prmt-1 (Protein arginine N-methyltransferase 1) in Caenorhabditis elegans

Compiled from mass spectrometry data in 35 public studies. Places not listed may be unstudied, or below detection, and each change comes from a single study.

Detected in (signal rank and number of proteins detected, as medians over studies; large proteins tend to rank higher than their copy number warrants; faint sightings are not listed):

- embryo | no. 98 of 1900 (1 study)
- whole animal | no. 220 of 4700 (4 studies, 160 to 240)
- L4 larva | no. 230 of 3800 (2 studies, 180 to 290)
- whole body | no. 270 of 4900 (10 studies, middle half 220 to 460)
- larva | no. 230 of 3300 (1 study)
- gonad | no. 210 of 2500 (1 study)
- whole organism | no. 280 of 4100 (6 studies, 200 to 590)
- young adult | no. 260 of 3000 (4 studies, 84 to 630)
- adult worm | no. 280 of 2100 (1 study)
- intestine | no. 310 of 2100 (1 study)
- gravid adult | no. 390 of 3400 (1 study)
- dauer larva | no. 570 of 3100 (1 study)
- germline | no. 290 of 720 (1 study)
- whole worm | no. 690 of 1400 (1 study)

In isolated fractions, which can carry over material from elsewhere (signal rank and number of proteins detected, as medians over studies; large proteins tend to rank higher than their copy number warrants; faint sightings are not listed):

- whole animal, insoluble fraction | no. 380 of 3900 (1 study)
- L4 larva, mitochondria | no. 540 of 5900 (1 study)
- whole-animal lysate, soluble fraction | no. 450 of 4000 (1 study)
- whole-animal lysate, insoluble fraction | no. 590 of 2700 (1 study)

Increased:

- L3 larvae (exiting dauer) vs dauer larvae — whole daf-2(e1370) mutant Caenorhabditis elegans larvae — 4× (n=3)
- added Sip1 vs no added chaperone — insoluble fraction of lysate from non-synchronized hsp-17 deletion Caenorhabditis elegans heated at 37 °C — 3.2× (n=4)

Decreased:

- adult day 10 vs adult day 1 — single whole adult Caenorhabditis elegans worms — 2.6× (n=10)
- adult day 5 vs adult day 1 — single whole adult Caenorhabditis elegans worms — 2.6× (n=11)
- day 6 vs day 0, wild type — insoluble protein aggregates from Caenorhabditis elegans — 1.8× (n=3)
- added Hsp16.2 vs no added chaperone — insoluble fraction of lysate from non-synchronized hsp-17 deletion Caenorhabditis elegans heated at 37 °C — 2.4× (n=4)
- adult day 12 vs adult day 2, both control RNAi — whole adult Caenorhabditis elegans worms fed E. coli HT115 — 1.8× (n=5)

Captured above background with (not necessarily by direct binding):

- PID-1 immunoprecipitation from wild type vs from pid-1 mutant — anti-PID-1 immunoprecipitations from nongravid adult Caenorhabditis elegans extracts — 4× (n=4)
- anti-Lys48-linked polyubiquitin IP vs anti-FLAG control IP — immunoprecipitates from wild-type Caenorhabditis elegans at day 5 of adulthood — quantified only in K48 polyUb IP (n=3)
- Sip1 pull-down vs pre-immune serum control, at 37 °C — antiserum co-immunoprecipitations from lysate of mixed-stage Caenorhabditis elegans worms — 4.7× (n=3)
- Hsp16.2 pull-down vs pre-immune serum control, at 37 °C — antiserum co-immunoprecipitations from lysate of mixed-stage Caenorhabditis elegans worms — 3.6× (n=3)

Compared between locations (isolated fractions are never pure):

- gonad vs intestine, tissue pooled from five worms — Caenorhabditis elegans — 2.1× higher (n=4)
- gonad vs intestine — Caenorhabditis elegans — 4.2× higher (n=3)